Small molecules in serum of healthy adult humans, positive-ion untargeted LC-MS

Serum from healthy adult volunteers was extracted with methanol and profiled by untargeted reversed-phase liquid chromatography with Orbitrap mass spectrometry in positive ion mode. They served as controls in a study of gallstone patients grouped by traditional Chinese medicine syndrome. Positive mode favours basic and zwitterionic compounds such as amino acids, acylcarnitines, choline-containing lipids and betaines.

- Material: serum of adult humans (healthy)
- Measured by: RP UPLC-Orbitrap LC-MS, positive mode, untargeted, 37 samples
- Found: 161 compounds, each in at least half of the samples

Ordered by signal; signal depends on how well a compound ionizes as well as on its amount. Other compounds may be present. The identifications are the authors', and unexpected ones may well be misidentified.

Leucine or Isoleucine; LPC 16:0; Carnitine; Betaine; Choline; LPC 18:1; Creatine; Caffeine; 5-Aminovaleric acid betaine; Proline betaine; Tryptophan betaine; Theophylline; LPC 20:3; CAR 10:0; CAR 4:0.
Oleamide; 4-Trimethylammoniobutanoic acid; N-(3-Acetamidopropyl)pyrrolidin-2-one; Octadecanamide; Kynurenine; CAR 5:0; CAR 8:0; LPC 17:0; Piperine; LPE 16:0; Leu-Phe; CAR 18:2; Linoleamide; Asp-Phe; LPE 18:0.
Palmitamide; LPE 18:1; Serotonin; Trimethylamine N-oxide; CAR 18:1; CAR 16:0; S1P; Inosine; Indoleacetic acid; gamma-Glutamylleucine; Theobromine; CAR 13:0; CAR 6:0; 7-Methylguanine; Pyroglutamine.
Phe-Trp; Glycyl-Phenylalanine; Cortisol; LPC 22:5; LPE 20:4; Urea; CAR 10:1; N6,N6,N6-Trimethyllysine; Phe-Ser; LPC 20:2; CAR 9:0; Nicotinamide; Ile-Val; 2-Aminooctanoic acid; CAR 11:0.
gamma-Glutamylvaline; CAR 18:0; LPE P-16:0; LPE 22:6; gamma-Glutamylalanine; Homostachydrine; Uridine or Pseudouridine; Homoarginine; CAR 16:1; N1-Acetylspermidine or N8-Acetylspermidine; Urocanic acid; 1-Methylinosine; LPE P-18:0; 2-Aminoheptanoic acid; 1-Methyladenosine.
Methylimidazoleacetic acid; CAR 5:0;O; LPC 20:1; LPC 22:4; 5'-Methylthioadenosine; CAR 5:1; gamma-Glutamylmethionine; Sphinganine 1-phosphate; gamma-Glutamyltyrosine; His-Trp; LPE P-18:1; Methionine sulfoxide; 1-Pyrroline-5-carboxylic acid; 4-Acetamidobutanoic acid; Dihydrothymine.
Indole-3-carboxaldehyde; 2-Amino-5-methylhexanoic acid; Asp-Ile; gamma-Glutamylisoleucine; Pantothenol; 1-Methylnicotinamide; CAR 18:3; Trigonelline; N-alpha-Acetylarginine; Biliverdin; 3-Methoxytyrosine; CAR 6:0;O2; Porphobilinogen; 2-Aminonicotinic acid; Phenylalanyl-glutamic acid.
Ser-Tyr; N2,N2-Dimethylguanosine; Sphingosine; Spermidine; 1-Methylguanosine; S-Methylmethionine; CAR 6:1; N2-Methylguanine; N6-Methyllysine; 4-Guanidinobutanoic acid; Val-Leu; Adenosine; N-Acetylornithine; CAR 20:1; gamma-Glutamylthreonine.
3-Amino-2-piperidone; CAR 20:2; Aspartyl-Leucine; Glu-Trp; Pro-Hyp; Prolinamide; Leucyl-Glycine; Phe-Gly; 3-Hydroxy-N6,N6,N6-trimethyllysine; Leu-Pro; Ile-Pro; Stearoylethanolamide; CAR 20:0; N-Acetyltryptophan; LPE 22:5.
S-Methylcysteine; LPE 20:3; Gly-Glu; Trp-Glu; 2-Methylguanosine; Ser-Leu; Quinolinic acid; CAR 4:1; 2-Oxoarginine; Isoleucyl-Glycine; N-Acetylphenylalanine; Isoleucyl-Phenylalanine; Spermine; CAR 5:0;O2; 2-Pyrrolidinone.
Tyr-Glu; 5-Hydroxyindoleacetic acid; gamma-Glutamylglutamic acid; LPC 20:0; Gly-Leu; Ile-Ile; Cytidine; Ser-Phe; Gly-Ile; N-Acetylasparagine; Methionine sulfone: detected in 35 of 37.

Leucine or isoleucine, lysophosphatidylcholine 16:0, carnitine, betaine and choline lead the list, and a long series of short- to long-chain acylcarnitines follows. Caffeine, theophylline, theobromine and piperine come from coffee, tea, cocoa and pepper, so their levels depend on each person's recent diet.